Title: aguA Agmatine deiminase in Pseudomonas putida

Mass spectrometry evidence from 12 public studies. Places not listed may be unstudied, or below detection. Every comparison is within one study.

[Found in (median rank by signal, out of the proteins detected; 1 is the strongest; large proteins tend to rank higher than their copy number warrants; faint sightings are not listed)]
  cultured cells	#1200 of 2100 (11 studies, middle half 1100 to 1200)

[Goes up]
  membrane-enriched fraction of cultured Pseudomonas putida BIRD-1 ΔaepXVW mutant cells; 2-aminoethylphosphonate as sole phosphorus source vs low phosphate: 3x (n=3)
  engineered Pseudomonas putida KT2440 strain 2162 cells; fleQ deletion vs parent strain: 2.4x (n=4)
  engineered Pseudomonas putida KT2440 strain grown in M9 minimal medium; p-coumarate added to D-alanine and L-malate vs D-alanine and L-malate alone: 1.7x (n=3)
  Pseudomonas putida KT2440 strain HGL0496 cultured in M9 glucose medium; isoprenol vs no isoprenol: 1.5x (n=3)
  Pseudomonas putida KT2440 wild-type strain cultures; acetate vs glucose as carbon source: 2.3x (n=3)

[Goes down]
  engineered Pseudomonas putida KT2440 strain grown in M9 minimal medium; L-malate added to D-alanine vs D-alanine alone: 4.4x (n=3)
  genome-reduced Pseudomonas putida KT2440 SEM1.4 cells grown on acetate minimal medium; acetate-evolved clone vs parental strain, both grown in 100 mM acetate: 1.6x (n=4)